**IVD Isovaleryl-CoA dehydrogenase, mitochondrial in Bos taurus**

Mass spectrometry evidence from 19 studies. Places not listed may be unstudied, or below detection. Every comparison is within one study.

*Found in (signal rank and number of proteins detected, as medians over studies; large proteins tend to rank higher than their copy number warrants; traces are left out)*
- kidney | #200 of 5200 (1 study)
- liver | #98 of 720 (1 study)
- rumen wall | #120 of 560 (1 study)
- arcuate nucleus | #790 of 4300 (1 study)
- myoblasts | #940 of 4800 (1 study)
- rumen epithelium | #870 of 3000 (1 study)
- testis | #1200 of 4400 (1 study)
- anterior pituitary | #1100 of 3800 (1 study)
- 4-6 cell embryo | #760 of 1600 (1 study)
- embryo | #820 of 1700 (1 study)
- milk somatic cells | #780 of 1500 (1 study)
- submandibular gland | #1100 of 3100 (1 study)
- cerebral cortex | #750 of 1200 (1 study)
- blastocyst | #1000 of 2200 (2 studies, 750 to 1300)
- corpus luteum | #970 of 1700 (1 study)
- sperm | #1200 of 2500 (1 study)
- MDBK cells | #1400 of 3100 (1 study)
- MDBK cells (Bos taurus with Caprine alphaherpesvirus 1) | #1400 of 3100 (1 study)
- 8-12 cell embryo | #1100 of 1600 (1 study)
- cumulus cells | #1400 of 2100 (1 study)

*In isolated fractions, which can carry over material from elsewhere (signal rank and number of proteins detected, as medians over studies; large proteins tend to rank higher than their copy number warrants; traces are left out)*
- heart, mitochondria | #160 of 3500 (1 study)
- endometrium, decellularized extracellular matrix | #370 of 1900 (1 study)
- oviduct, decellularized extracellular matrix | #490 of 2500 (1 study)
- ovarian medulla, decellularized extracellular matrix | #490 of 2200 (1 study)
- ovarian cortex, decellularized extracellular matrix | #460 of 1900 (1 study)

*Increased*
- estrous cycle day 8-12 vs day 5-7 [corpus luteum of German Fleckvieh dairy cows]: 2.4× (n=8)
- pregnancy month >7 vs month 1-2 [corpus luteum of German Fleckvieh dairy cows]: 1.8× (n=8)
- conventional differentiation medium vs undifferentiated myoblasts in myoblast medium [primary bovine myoblast lines derived from skeletal muscle and expanded in culture]: 2.3× (n=2)